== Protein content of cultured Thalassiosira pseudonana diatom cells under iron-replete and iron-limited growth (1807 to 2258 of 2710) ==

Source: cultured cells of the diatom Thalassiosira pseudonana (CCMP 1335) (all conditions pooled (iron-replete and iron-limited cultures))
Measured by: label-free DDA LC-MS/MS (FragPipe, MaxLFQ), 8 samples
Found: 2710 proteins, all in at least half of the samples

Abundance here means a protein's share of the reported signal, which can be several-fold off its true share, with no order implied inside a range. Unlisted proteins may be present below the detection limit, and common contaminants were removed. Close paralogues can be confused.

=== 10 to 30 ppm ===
Gene name	Protein
ACS2_2	Acetyl-coenzyme A synthetase
ALAT_1	alanine transaminase
ALAT_2	alanine transaminase
AMS2	S-adenosylmethionine synthase
AOX1_1	Acyl-coa oxidase
AOX2	Mitochondrial alternative oxidase
APB2	Beta subunit of clathrin adaptor complex AP2
APG2	AP-1 complex subunit gamma
CTS1	cysteine--tRNA ligase
FEN1	Flap endonuclease 1
GALE1	UDP-glucose 4-epimerase
GPA2	Heterotrimeric G protein alpha subunit 1
KCT1	3-ketoacyl-coa thiolase, mitochondrial
LEUS	leucine--tRNA ligase
MDH2	Malate dehydrogenase
MTS1	methionine--tRNA ligase
NAD-ME	NAD-dependent malic enzyme
OCT1	Succinyl-CoA:3-ketoacid-coenzyme A transferase
PF2K1	6-phosphofructo 2-kinase
PFK1	6-phosphofructokinase
PSB3	Proteasome subunit beta
rfC2	Replication factor C 36 kDa subunit
RM47	Large ribosomal subunit protein uL29m
RPB5	RPB5,-like protein to RNA polymerase i
rpoB	DNA-directed RNA polymerase subunit beta
rpoC1	DNA-directed RNA polymerase subunit beta'
rpoC2	DNA-directed RNA polymerase subunit beta''
rps14	Ribosomal protein S14
SEC61-2	Protein transportor
ssrp1	FACT complex subunit SSRP1
sufB	Iron-sulfur cluster formation ABC transporter
SUOX	Cytochrome b5 heme-binding domain-containing protein
SUPT6H	SUPT6H,-like protein to suppressor of ty 6
THAOC_12633	ATP synthase subunit alpha
THAOC_15929	DNA-directed RNA polymerase RpoA/D/Rpb3-type domain-containing protein
THAOC_18236	PDZ domain-containing protein
THAOC_33975	Eukaryotic translation initiation factor 3 subunit G
THAPSDRAFT_10059	CUE domain-containing protein
THAPSDRAFT_10140	Signal recognition particle subunit SRP72
THAPSDRAFT_1031	Uncharacterized protein
THAPSDRAFT_10337	J domain-containing protein
THAPSDRAFT_10485	Uncharacterized protein
THAPSDRAFT_10560	Uncharacterized protein
THAPSDRAFT_1095	HslU--HslV peptidase
THAPSDRAFT_11247	Methyltransferase type 11 domain-containing protein
THAPSDRAFT_11275	Uncharacterized protein
THAPSDRAFT_11697	Uncharacterized protein
THAPSDRAFT_11731	Uncharacterized protein
THAPSDRAFT_11824	Ribosomal RNA small subunit methyltransferase G
THAPSDRAFT_12011	Translin
THAPSDRAFT_1210	Uncharacterized protein
THAPSDRAFT_12234	acetyl-CoA carboxylase
THAPSDRAFT_1248	Uncharacterized protein
THAPSDRAFT_1274	Uncharacterized protein
THAPSDRAFT_1291	Uncharacterized protein
THAPSDRAFT_13023	Xaa-Pro aminopeptidase
THAPSDRAFT_13254	RNA helicase
THAPSDRAFT_1365	Integrase zinc-binding domain-containing protein
THAPSDRAFT_13806	Glutamine--tRNA ligase
THAPSDRAFT_13877	C2 domain-containing protein
THAPSDRAFT_13884	ABC-transporter like protein
THAPSDRAFT_15267	NADP-dependent oxidoreductase domain-containing protein
THAPSDRAFT_1553	cGMP-dependent protein kinase
THAPSDRAFT_1620	Peptidase M50 domain-containing protein
THAPSDRAFT_1685	Uncharacterized protein
THAPSDRAFT_1842	SET domain-containing protein
THAPSDRAFT_18462	GOLD domain-containing protein
THAPSDRAFT_18469	peptidylprolyl isomerase
THAPSDRAFT_1926	Sulfotransferase domain-containing protein
THAPSDRAFT_1936	Thioredoxin domain-containing protein
THAPSDRAFT_2021	EGF-like domain-containing protein
THAPSDRAFT_20266	RRM domain-containing protein
THAPSDRAFT_20569	N-acetyltransferase domain-containing protein
THAPSDRAFT_20602	Uncharacterized protein
THAPSDRAFT_20626	SAP domain-containing protein
THAPSDRAFT_20731	Mitochondrial carrier protein
THAPSDRAFT_20799	RRM domain-containing protein
THAPSDRAFT_20807	Uncharacterized protein
THAPSDRAFT_20832	GAF domain-containing protein
THAPSDRAFT_20940	protochlorophyllide reductase
THAPSDRAFT_20945	Mitochondrial import inner membrane translocase subunit TIM22
THAPSDRAFT_21002	PH domain-containing protein
THAPSDRAFT_21003	Uncharacterized protein
THAPSDRAFT_21025	Uncharacterized protein
THAPSDRAFT_21026	Splicing factor 3A subunit 1
THAPSDRAFT_21044	Uncharacterized protein
THAPSDRAFT_21046	Uncharacterized protein
THAPSDRAFT_21129	UBC core domain-containing protein
THAPSDRAFT_21201	Uncharacterized protein
THAPSDRAFT_21229	Uncharacterized protein
THAPSDRAFT_21239	DOMON domain-containing protein
THAPSDRAFT_21272	Uncharacterized protein
THAPSDRAFT_21292	Citrate transporter-like domain-containing protein
THAPSDRAFT_21336	Peptidase M12B domain-containing protein
THAPSDRAFT_21349	Aminoglycoside phosphotransferase domain-containing protein
THAPSDRAFT_21389	DUF6824 domain-containing protein
THAPSDRAFT_21446	Selenoprotein T
THAPSDRAFT_21464	BTB domain-containing protein
THAPSDRAFT_21538	5-oxoprolinase
THAPSDRAFT_21584	Methyltransferase domain-containing protein
THAPSDRAFT_21619	EF-hand domain-containing protein
THAPSDRAFT_21669	Uncharacterized protein
THAPSDRAFT_21670	phosphoribosylaminoimidazole carboxylase
THAPSDRAFT_21697	Alpha-L-rhamnosidase
THAPSDRAFT_21751	Protein ENHANCED DISEASE RESISTANCE 2 C-terminal domain-containing protein
THAPSDRAFT_21756	Ubiquilin
THAPSDRAFT_21784	RRM domain-containing protein
THAPSDRAFT_21846	DNA replication complex GINS protein SLD5
THAPSDRAFT_21865	Uncharacterized protein
THAPSDRAFT_21868	Uncharacterized protein
THAPSDRAFT_21900	Amine oxidase domain-containing protein
THAPSDRAFT_21909	BZIP domain-containing protein
THAPSDRAFT_21951	SSD domain-containing protein
THAPSDRAFT_21954	ATP-grasp domain-containing protein
THAPSDRAFT_21957	Plastid lipid-associated protein/fibrillin conserved domain-containing protein
THAPSDRAFT_21996	Protein kinase domain-containing protein
THAPSDRAFT_22168	ERD4-related membrane protein
THAPSDRAFT_22237	Chitin-binding type-2 domain-containing protein
THAPSDRAFT_22245	SPX domain-containing protein
THAPSDRAFT_22272	DUF5880 domain-containing protein
THAPSDRAFT_22303	PWI domain-containing protein
THAPSDRAFT_22325	Uncharacterized protein
THAPSDRAFT_22336	J domain-containing protein
THAPSDRAFT_22382	Uncharacterized protein
THAPSDRAFT_22433	GB1/RHD3-type G domain-containing protein
THAPSDRAFT_22490	Cytochrome b561 domain-containing protein
THAPSDRAFT_22497	peptidylprolyl isomerase
THAPSDRAFT_22589	Proteasome alpha-type subunits domain-containing protein
THAPSDRAFT_22643	RING-type domain-containing protein
THAPSDRAFT_22689	Chalcone isomerase domain-containing protein
THAPSDRAFT_22696	Peptidyl dipeptidase
THAPSDRAFT_22726	Uncharacterized protein
THAPSDRAFT_22768	15-cis-phytoene synthase
THAPSDRAFT_22782	Uncharacterized protein
THAPSDRAFT_22855	Chitin-binding type-2 domain-containing protein
THAPSDRAFT_22891	Uncharacterized protein
THAPSDRAFT_22898	Uncharacterized protein
THAPSDRAFT_22931	Digalactosyldiacylglycerol synthase
THAPSDRAFT_22950	CBM-cenC domain-containing protein
THAPSDRAFT_23085	CID domain-containing protein
THAPSDRAFT_2312	Uncharacterized protein
THAPSDRAFT_23184	Dihydrodiol dehydrogenase
THAPSDRAFT_23230	Uncharacterized protein
THAPSDRAFT_23306	Metallo-beta-lactamase domain-containing protein
THAPSDRAFT_23309	EF-hand domain-containing protein
THAPSDRAFT_23662	Trypsin-like serine protease
THAPSDRAFT_23674	DUF6824 domain-containing protein
THAPSDRAFT_2376	Mevalonate kinase
THAPSDRAFT_23762	Uncharacterized protein
THAPSDRAFT_23782	Major facilitator superfamily (MFS) profile domain-containing protein
THAPSDRAFT_23816	SMODS and SLOG-associating 2TM effector domain-containing protein
THAPSDRAFT_23833	GOLD domain-containing protein
THAPSDRAFT_23847	TraB family protein
THAPSDRAFT_23857	C2H2-type domain-containing protein
THAPSDRAFT_23858	GP-PDE domain-containing protein
THAPSDRAFT_24030	Alpha-L-glutamate ligase-related protein ATP-grasp domain-containing protein
THAPSDRAFT_24068	SNARE component
THAPSDRAFT_2407	Uncharacterized protein
THAPSDRAFT_24073	Bromo domain-containing protein
THAPSDRAFT_24079	Uncharacterized protein
THAPSDRAFT_24123	fumarate hydratase
THAPSDRAFT_24184	Arf-GAP domain-containing protein
THAPSDRAFT_24338	DUF393 domain-containing protein
THAPSDRAFT_2435	Uncharacterized protein
THAPSDRAFT_24364	Protein kinase domain-containing protein
THAPSDRAFT_24375	Procollagen-proline 4-dioxygenase
THAPSDRAFT_24376	C2 domain-containing protein
THAPSDRAFT_24409	Uncharacterized protein
THAPSDRAFT_24503	Enoyl-CoA hydratase/isomerase domain-containing protein
THAPSDRAFT_24527	RuvB-like helicase
THAPSDRAFT_24545	Uncharacterized protein
THAPSDRAFT_24555	Glycerophosphocholine acyltransferase 1
THAPSDRAFT_24601	Uncharacterized protein
THAPSDRAFT_2465	Uncharacterized protein
THAPSDRAFT_24671	Glucosidase 2 subunit beta
THAPSDRAFT_24684	PDZ domain-containing protein
THAPSDRAFT_24686	Uncharacterized protein
THAPSDRAFT_24729	Uncharacterized protein
THAPSDRAFT_24736	Receptor mediated endocytosis protein-like protein
THAPSDRAFT_24767	Nucleotide-diphospho-sugar transferase domain-containing protein
THAPSDRAFT_24834	Uncharacterized protein
THAPSDRAFT_24835	Enhancer of mRNA-decapping protein 4 WD40 repeat region domain-containing protein
THAPSDRAFT_24863	Protein CASP
THAPSDRAFT_24935	Uncharacterized protein
THAPSDRAFT_24974	Uncharacterized protein
THAPSDRAFT_25027	RRM domain-containing protein
THAPSDRAFT_25052	SAM domain-containing protein
THAPSDRAFT_25073	Uncharacterized protein
THAPSDRAFT_25084	Bestrophin homolog
THAPSDRAFT_25111	Helicase-associated domain-containing protein
THAPSDRAFT_25159	ABC transporter domain-containing protein
THAPSDRAFT_25168	HECT domain-containing protein
THAPSDRAFT_25516	BZIP domain-containing protein
THAPSDRAFT_2553	Enoyl reductase (ER) domain-containing protein
THAPSDRAFT_25575	HTTM domain-containing protein
THAPSDRAFT_25583	UBX domain-containing protein
THAPSDRAFT_25680	EF-hand domain-containing protein
THAPSDRAFT_25713	Uncharacterized protein
THAPSDRAFT_25729	eIF-2B GDP-GTP exchange factor subunit epsilon
THAPSDRAFT_25837	Aminoglycoside phosphotransferase domain-containing protein
THAPSDRAFT_2587	O-fucosyltransferase family protein
THAPSDRAFT_2595	RNase H type-1 domain-containing protein
THAPSDRAFT_260846	Steroid binding protein 1
THAPSDRAFT_260900	glutamine--tRNA ligase
THAPSDRAFT_260958	phosphoacetylglucosamine mutase
THAPSDRAFT_261102	Carboxyl-terminal protease
THAPSDRAFT_261109	HSP70 domain-containing protein
THAPSDRAFT_261844	phospholipase D
THAPSDRAFT_261878	PDZ domain-containing protein
THAPSDRAFT_2622	Uncharacterized protein
THAPSDRAFT_262242	AMP-dependent synthetase/ligase domain-containing protein
THAPSDRAFT_262257	RidA family protein
THAPSDRAFT_262326	Ran binding protein 4-like protein
THAPSDRAFT_262540	CobW C-terminal domain-containing protein
THAPSDRAFT_262598	Dna-directed RNA polymerase i
THAPSDRAFT_262819	Tom70-like protein
THAPSDRAFT_263000	U2 snRNP auxillary splicing factor, U2AF subunit
THAPSDRAFT_2635	Uncharacterized protein
THAPSDRAFT_263557	L domain-like protein
THAPSDRAFT_263859	GH18 domain-containing protein
THAPSDRAFT_263979	Protein kinase domain-containing protein
THAPSDRAFT_26403	GST C-terminal domain-containing protein
THAPSDRAFT_264188	Uncharacterized protein
THAPSDRAFT_264316	Dihydroorotate dehydrogenase (quinone), mitochondrial
THAPSDRAFT_264451	MPN domain-containing protein
THAPSDRAFT_2645	Uncharacterized protein
THAPSDRAFT_264678	NAD or nadp-dependent reductase
THAPSDRAFT_26473	Serine/threonine-protein phosphatase
THAPSDRAFT_26523	S-(hydroxymethyl)glutathione dehydrogenase
THAPSDRAFT_26560	Imidazole acetol-phosphate transaminase
THAPSDRAFT_26702	Phospholipid-transporting ATPase
THAPSDRAFT_26806	U5 small nuclear ribonucleoprotein, U5 snRNP
THAPSDRAFT_268084	SKI-interacting protein SKIP SNW domain-containing protein
THAPSDRAFT_268453	D-lactate dehydrogenase
THAPSDRAFT_268509	L domain-like protein
THAPSDRAFT_268519	Nuclear segregation protein
THAPSDRAFT_268544	Probable glactonolatone dehydrogenase
THAPSDRAFT_268616	Exportin1
THAPSDRAFT_268695	GTP cyclohydrolase II
THAPSDRAFT_268746	Ran binding protein 7
THAPSDRAFT_268766	ABC transporter
THAPSDRAFT_268844	Uncharacterized protein
THAPSDRAFT_268929	Nicotinate phosphoribosyltransferase
THAPSDRAFT_2690	Uncharacterized protein
THAPSDRAFT_269097	Transcription initiation factor TFIID subunit 12 domain-containing protein
THAPSDRAFT_269371	aspartate kinase
THAPSDRAFT_269718	oxoglutarate dehydrogenase (succinyl-transferring)
THAPSDRAFT_270287	Uncharacterized protein
THAPSDRAFT_270299	Uncharacterized protein
THAPSDRAFT_270309	Transaldolase
THAPSDRAFT_270314	Ferrochelatase
THAPSDRAFT_270357	Lycopene beta cyclase
THAPSDRAFT_270361	Bicarbonate transporter-like transmembrane domain-containing protein
THAPSDRAFT_27083	Eukaryotic translation initiation factor 3 subunit E
THAPSDRAFT_273	Tr-type G domain-containing protein
THAPSDRAFT_27451	RuvB-like helicase
THAPSDRAFT_28217	FACT complex subunit
THAPSDRAFT_29166	Uncharacterized protein
THAPSDRAFT_3007	Letm1 RBD domain-containing protein
THAPSDRAFT_30919	Uncharacterized protein
THAPSDRAFT_3098	PUA domain-containing protein
THAPSDRAFT_31007	DSBA-like thioredoxin domain-containing protein
THAPSDRAFT_31014	Mu subunit of AP4-like protein
THAPSDRAFT_31034	Peptidyl-prolyl cis-trans isomerase
THAPSDRAFT_31125	Uncharacterized protein
THAPSDRAFT_31226	Transporter
THAPSDRAFT_31705	Mpv17-like protein
THAPSDRAFT_31785	DJ-1/PfpI domain-containing protein
THAPSDRAFT_31818	Mitochondriale tricarboxylate carrier protein
THAPSDRAFT_31859	Sm domain-containing protein
THAPSDRAFT_3186	Uncharacterized protein
THAPSDRAFT_31907	4-diphosphocytidyl-2c-methyl-d-erythritol kinase
THAPSDRAFT_32053	proline--tRNA ligase
THAPSDRAFT_32096	Hydroxyacylglutathione hydrolase
THAPSDRAFT_32176	Autophagy-related protein
THAPSDRAFT_32285	CoA-binding domain-containing protein
THAPSDRAFT_32339	Transcription initiation protein spt4-like protein
THAPSDRAFT_3244	Phospholipase A2
THAPSDRAFT_32507	Ribosome recycling factor domain-containing protein
THAPSDRAFT_32510	Lumazine-binding domain-containing protein
THAPSDRAFT_32790	RRM domain-containing protein
THAPSDRAFT_32805	AAA+ ATPase domain-containing protein
THAPSDRAFT_33072	Sec1-family transport protein
THAPSDRAFT_33104	D-lactate dehydrogenase
THAPSDRAFT_33169	Uncharacterized protein
THAPSDRAFT_3322	FHA domain-containing protein
THAPSDRAFT_33231	Uncharacterized protein
THAPSDRAFT_33500	Uncharacterized protein
THAPSDRAFT_33589	Brix domain-containing protein
THAPSDRAFT_3384	SET domain-containing protein
THAPSDRAFT_33941	Mitochondrial carrier protein
THAPSDRAFT_34514	Glucose-6-phosphate 1-dehydrogenase
THAPSDRAFT_3458	Uncharacterized protein
THAPSDRAFT_3459	Uncharacterized protein
THAPSDRAFT_34698	Transcriptional regulatory protein
THAPSDRAFT_35046	NAD-dependent epimerase/dehydratase domain-containing protein
THAPSDRAFT_35135	Protein kinase domain-containing protein
THAPSDRAFT_35771	PCI domain-containing protein
THAPSDRAFT_3581	PPIase cyclophilin-type domain-containing protein
THAPSDRAFT_35933	Eukaryotic translation initiation factor 3 subunit L
THAPSDRAFT_36137	Calponin-homology (CH) domain-containing protein
THAPSDRAFT_36206	Protein RER1
THAPSDRAFT_36334	ABC transporter domain-containing protein
THAPSDRAFT_36605	Fe-S metabolism associated domain-containing protein
THAPSDRAFT_37156	Ribose-phosphat pyrophosphokinase
THAPSDRAFT_3748	Uncharacterized protein
THAPSDRAFT_37486	Uncharacterized protein
THAPSDRAFT_3776	NADH:ubiquinone oxidoreductase intermediate-associated protein 30 domain-containing protein
THAPSDRAFT_3845	Peptidase M41 domain-containing protein
THAPSDRAFT_38574	J domain-containing protein
THAPSDRAFT_38575	NAD(P)-binding protein
THAPSDRAFT_38679	Ubiquitin-like domain-containing protein
THAPSDRAFT_3903	Uncharacterized protein
THAPSDRAFT_39255	glycine--tRNA ligase
THAPSDRAFT_3926	Conserved oligomeric Golgi complex subunit 6
THAPSDRAFT_39286	ABC transporter
THAPSDRAFT_39315	Peptidase M20 dimerisation domain-containing protein
THAPSDRAFT_39539	Protein kinase domain-containing protein
THAPSDRAFT_3956	Uncharacterized protein
THAPSDRAFT_39606	serine--tRNA ligase
THAPSDRAFT_40028	arginine--tRNA ligase
THAPSDRAFT_40894	J domain-containing protein
THAPSDRAFT_40985	CP-type G domain-containing protein
THAPSDRAFT_4138	SET domain-containing protein
THAPSDRAFT_41530	Cytochrome c domain-containing protein
THAPSDRAFT_4168	Uncharacterized protein
THAPSDRAFT_4171	Uncharacterized protein
THAPSDRAFT_41952	Tr-type G domain-containing protein
THAPSDRAFT_4224	Ubiquitin-like domain-containing protein
THAPSDRAFT_42258	Uncharacterized protein
THAPSDRAFT_4249	Uncharacterized protein
THAPSDRAFT_42594	Ribosome assembly factor mrt4
THAPSDRAFT_42621	histidine--tRNA ligase
THAPSDRAFT_4326	Uncharacterized protein
THAPSDRAFT_4370	Uncharacterized protein
THAPSDRAFT_4402	Peptidyl-prolyl cis-trans isomerase
THAPSDRAFT_4454	Fe2OG dioxygenase domain-containing protein
THAPSDRAFT_4466	Uncharacterized protein
THAPSDRAFT_4612	Regulator of chromosome condensation
THAPSDRAFT_4624	Uncharacterized protein
THAPSDRAFT_4701	ER membrane protein complex subunit 10
THAPSDRAFT_4704	Phospholipid/glycerol acyltransferase domain-containing protein
THAPSDRAFT_4710	Uncharacterized protein
THAPSDRAFT_4757	Leo1-like protein
THAPSDRAFT_4821	Uncharacterized protein
THAPSDRAFT_4898	Uncharacterized protein
THAPSDRAFT_5098	Steroid 5-alpha reductase C-terminal domain-containing protein
THAPSDRAFT_5224	Large ribosomal subunit protein mL53
THAPSDRAFT_5367	Uncharacterized protein
THAPSDRAFT_5415	Uncharacterized protein
THAPSDRAFT_5555	Plastid lipid-associated protein/fibrillin conserved domain-containing protein
THAPSDRAFT_5635	Uncharacterized protein
THAPSDRAFT_5928	Uncharacterized protein
THAPSDRAFT_5947	t-SNARE coiled-coil homology domain-containing protein
THAPSDRAFT_6017	Uncharacterized protein
THAPSDRAFT_6236	Methyltransferase domain-containing protein
THAPSDRAFT_6535	SET domain-containing protein
THAPSDRAFT_6586	Uncharacterized protein
THAPSDRAFT_7356	Ribosomal protein L46 N-terminal domain-containing protein
THAPSDRAFT_7471	Uncharacterized protein
THAPSDRAFT_7474	PITH domain-containing protein
THAPSDRAFT_7545	Uncharacterized protein
THAPSDRAFT_780	UDP galactopyranose mutase
THAPSDRAFT_7805	NADP-dependent oxidoreductase domain-containing protein
THAPSDRAFT_789	Uncharacterized protein
THAPSDRAFT_7973	Uncharacterized protein
THAPSDRAFT_8119	Uncharacterized protein
THAPSDRAFT_8140	UVR domain-containing protein
THAPSDRAFT_832	Uncharacterized protein
THAPSDRAFT_8369	Uncharacterized protein
THAPSDRAFT_8397	MRPL25 domain-containing protein
THAPSDRAFT_8431	Uncharacterized protein
THAPSDRAFT_8449	Uncharacterized protein
THAPSDRAFT_8498	Ribosomal protein L9 domain-containing protein
THAPSDRAFT_8526	ABC1 atypical kinase-like domain-containing protein
THAPSDRAFT_8670	Uncharacterized protein
THAPSDRAFT_8675	DUF4336 domain-containing protein
THAPSDRAFT_8959	vesicle-fusing ATPase
THAPSDRAFT_899	PPi-type phosphoenolpyruvate carboxykinase lobe 2 domain-containing protein
THAPSDRAFT_9031	Vacuolar protein sorting-associated protein 28 homolog
THAPSDRAFT_907	Calcineurin-like phosphoesterase domain-containing protein
THAPSDRAFT_9252	SET domain-containing protein
THAPSDRAFT_928	Acyltransferase
THAPSDRAFT_9286	Peptidase S1 domain-containing protein
THAPSDRAFT_9401	Uncharacterized protein
THAPSDRAFT_9443	PA domain-containing protein
THAPSDRAFT_9499	Haloacid dehalogenase-like hydrolase
THAPSDRAFT_9512	Mitochondrial carrier protein
THAPSDRAFT_9513	PPIase cyclophilin-type domain-containing protein
THAPSDRAFT_9524	Plastid lipid-associated protein/fibrillin conserved domain-containing protein
THAPSDRAFT_9529	Uncharacterized protein
THAPSDRAFT_9689	PAS domain-containing protein
THAPSDRAFT_9729	SNARE associated Golgi protein
THAPSDRAFT_9746	RNA polymerase Rpb4/RPC9 core domain-containing protein
THAPSDRAFT_9752	RxLR effector protein
THAPSDRAFT_9776	Uncharacterized protein
THAPSDRAFT_9967	Methyltransferase type 11 domain-containing protein
THAPSDRAFT_bd1542	Importin N-terminal domain-containing protein
THAPSDRAFT_bd1709	ApaG domain-containing protein
THAPSDRAFT_bd174	Tim17-like protein
THAPSDRAFT_bd1866	Uncharacterized protein
THAPSDRAFT_bd621	Lipoyl-binding domain-containing protein
THAPSDRAFT_bd758	Uncharacterized protein
THAPSDRAFT_bd851	Uncharacterized protein
THAPSDRAFT_bd937	Chalcone isomerase domain-containing protein
THAPS_10772	Uncharacterized protein
THAPS_10774	Uncharacterized protein
THAPS_10809	Uncharacterized protein
THAPS_10811	Endonuclease/exonuclease/phosphatase domain-containing protein
THAPS_10815	Tail specific protease domain-containing protein
THAPS_10832	Tandem-95 repeat protein
THAPS_15007	PUM-HD domain-containing protein
THAPS_16607	Non-haem dioxygenase N-terminal domain-containing protein
THAPS_23334	Uncharacterized protein
THAPS_23347	Uncharacterized protein
THAPS_23357	Possibly a phosphatase from the CbbY protein family
THAPS_23361	J domain-containing protein
THAPS_23364	ADP-ribosylglycohydrolase
THAPS_23366	SRCR domain-containing protein
THAPS_23388	ER membrane protein complex subunit 3
THAPS_23405	Large ribosomal subunit protein mL49
THAPS_23514	SET domain-containing protein
THAPS_23516	SET domain-containing protein
THAPS_23519	Histone deacetylase interacting domain-containing protein
THAPS_23537	Uncharacterized protein
THAPS_23584	50S ribosomal protein L24, chloroplastic
THAPS_23641	Uncharacterized protein
THAPS_25338	Uncharacterized protein
THAPS_25347	Uncharacterized protein
THAPS_25399	Haem-binding uptake Tiki superfamily ChaN domain-containing protein
THAPS_25423	SEA domain-containing protein
THAPS_264486	Integrin domain-containing protein
THAPS_264492	Peptidase C1A papain C-terminal domain-containing protein
THAPS_28865	Protein kinase domain-containing protein
THAPS_29057	P-type ATPase A domain-containing protein
THAPS_35372	Anti-silencing factor
THAPS_35684	Glycerone kinase
THAPS_35726	RNA or DNA helicase
THAPS_38164	Uncharacterized protein
THAPS_38187	Metacaspase-like protein
THAPS_6784	Uncharacterized protein
THAPS_6942	Damage-control phosphatase ARMT1-like metal-binding domain-containing protein
THAPS_7006	Plastid lipid-associated protein/fibrillin conserved domain-containing protein
THAPS_7024	PLD phosphodiesterase domain-containing protein
THAPS_7054	Uncharacterized protein
THAPS_7155	Fe2OG dioxygenase domain-containing protein
THAPS_7227	Uncharacterized protein
THAPS_7329	TauD/TfdA-like domain-containing protein
thiG	Thiazole synthase
TRXR1	Thioredoxin reductase
vhl1	Prefoldin subunit 3
VTS1	valine--tRNA ligase